# Anionic metabolites of undisturbed mouse hippocampus at mid rest phase (HILIC, negative ion mode)

Hippocampus was collected from mice left undisturbed until six hours after lights on and extracted in cold aqueous methanol. Negatively charged metabolites such as organic acids, sugar phosphates, nucleotides and free fatty acids were measured by HILIC mass spectrometry. This tissue is the normal-sleep reference for comparisons with sickness and recovery sleep.

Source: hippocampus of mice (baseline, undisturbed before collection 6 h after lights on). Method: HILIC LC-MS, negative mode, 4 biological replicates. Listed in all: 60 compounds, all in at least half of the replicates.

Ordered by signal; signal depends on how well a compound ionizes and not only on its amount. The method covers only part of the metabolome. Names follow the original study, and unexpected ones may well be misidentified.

| rank | name |
| --- | --- |
| 1 | Lactic acid |
| 2 | Ascorbic acid |
| 3 | Malic acid |
| 4 | Arachidonic acid |
| 5 | Citric acid |
| 6 | Pyruvic acid |
| 7 | Oleic acid |
| 8 | Phosphoethanolamine |
| 9 | D-2-Hydroxyglutaric acid |
| 10 | Succinic acid |
| 11 | UMP |
| 12 | Glycerol 3-phosphate |
| 13 | ADP |
| 14 | Uridine |
| 15 | IMP |
| 16 | Glucose 6-phosphate |
| 17 | N-Acetylneuraminic acid |
| 18 | GMP |
| 19 | ADP-ribose |
| 20 | Docosahexaenoic acid |
| 21 | UDP-galactose |
| 22 | Glucose 1-phosphate |
| 23 | N-Acetylglutamine |
| 24 | ATP |
| 25 | Fructose 1,6-bisphosphate |
| 26 | cAMP |
| 27 | 4-Hydroxyphenyllactic acid |
| 28 | 3-Hydroxy-3-methylglutaric acid |
| 29 | 2-Hydroxybutyric acid or 3-Hydroxybutyric acid |
| 30 | Linoleic acid |
| 31 | Dihydroxyacetone phosphate or Glyceraldehyde 3-phosphate |
| 32 | 2-Oxoglutaric acid |
| 33 | UDP |
| 34 | CMP |
| 35 | Iditol |
| 36 | Pentadecanoic acid |
| 37 | 3-Phosphoglyceric acid |
| 38 | Dihomo-gamma-linolenic acid |
| 39 | Sedoheptulose 7-phosphate |
| 40 | Uric acid |
| 41 | Pseudouridine |
| 42 | Ribose 5-phosphate |
| 43 | Asparagine |
| 44 | Guanosine |
| 45 | Glucose 1,6-bisphosphate |
| 46 | N-Acetylglucosamine 1-phosphate |
| 47 | cis-Aconitic acid |
| 48 | Cystathionine |
| 49 | Orotidine |
| 50 | Orotic acid |
| 51 | N-Acetylmethionine |
| 52 | Allantoin |
| 53 | 10-Heptadecenoic acid |
| 54 | FA 20:1 |
| 55 | Cysteinesulfinic acid |
| 56 | Glycylleucine |
| 57 | 6-Phosphogluconic acid |
| 58 | NADH |
| 59 | CDP |
| 60 | NADP+ |

Lactate, ascorbate, malate and arachidonic acid lead the list. Free arachidonic acid and lactate accumulate rapidly after death, so part of their signal may reflect the interval before freezing.